== Calcium/calmodulin-dependent protein kinase kinase 2 (Camkk2), Rattus norvegicus ==

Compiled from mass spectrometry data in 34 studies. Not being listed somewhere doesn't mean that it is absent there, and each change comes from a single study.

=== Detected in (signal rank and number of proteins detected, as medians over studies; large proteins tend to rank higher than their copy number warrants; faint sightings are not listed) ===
- frontal cortex; rank 680 of 5800 (2 studies, 440 to 910)
- medial prefrontal cortex; rank 820 of 4500 (1 study)
- cerebellum molecular layer; rank 1000 of 5100 (1 study)
- hippocampus; rank 1500 of 4600 (8 studies, middle half 1200 to 1700)
- cerebellar white matter; rank 1700 of 4900 (1 study)
- neocortex; rank 1400 of 3300 (1 study)
- lateral septum; rank 1500 of 3800 (1 study)
- INS-1 832/13 cells; rank 1400 of 3200 (1 study)
- brain; rank 1500 of 3300 (8 studies, middle half 1400 to 1800)
- spinal cord; rank 2200 of 6200 (3 studies, 880 to 3600)
- nucleus accumbens; rank 2300 of 5900 (2 studies, 2000 to 2500)
- visual cortex; rank 1300 of 1900 (1 study)
- PC12 cells; rank 2200 of 3900 (1 study)
- cerebral cortex; rank 2300 of 3900 (1 study)
- medial amygdala; rank 2800 of 4500 (1 study)
- cortical neurons; rank 3200 of 4700 (1 study)
- INS-1E cells; rank 5800 of 10000 (1 study)

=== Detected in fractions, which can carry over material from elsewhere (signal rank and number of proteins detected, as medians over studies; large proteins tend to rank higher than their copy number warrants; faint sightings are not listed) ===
- frontal cortex, synaptosomes; rank 1100 of 6700 (1 study)

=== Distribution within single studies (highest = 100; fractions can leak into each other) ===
- fractions of INS-1E cells: cytoplasm 100, whole 41, nucleus 7

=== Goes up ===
- 7-day myotubes vs undifferentiated myoblasts — membrane-enriched fraction of rat L6 myoblast cell line differentiated into myotubes — 1.6× (n=3)

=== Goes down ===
- hypoxia-ischemia with placebo vs sham surgery — right brain hemisphere of postnatal day 7 Wistar rat pups — 1.5× (n=12)
- NHE6 knockout vs wild type — hippocampus of 8.5-month-old male rats — 1.4× (n=7)
- thapsigargin 200 nM (24 h) vs untreated — rat INS-1E insulinoma cells — 1.3× (n=2)

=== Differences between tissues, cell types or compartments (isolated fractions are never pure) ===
- cytoplasm vs total lysate — Rattus norvegicus INS-1E cells — 1.9× higher (n=3)
- liver vs brain — Rattus norvegicus — 3.5× lower (n=8, technical repeats)

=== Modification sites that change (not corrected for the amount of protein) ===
- S132 phosphorylation (O88831): aripiprazole vs untreated — differentiated rat L6 myotubes — 1.8× lower (n=4)
- S132 phosphorylation (O88831): thapsigargin vs untreated — differentiated rat L6 myotubes — 2.3× higher (n=4)
- S494 phosphorylation (O88831): hyperosmotic stress vs untreated — differentiated rat L6 myotubes — 3.8× higher (n=3)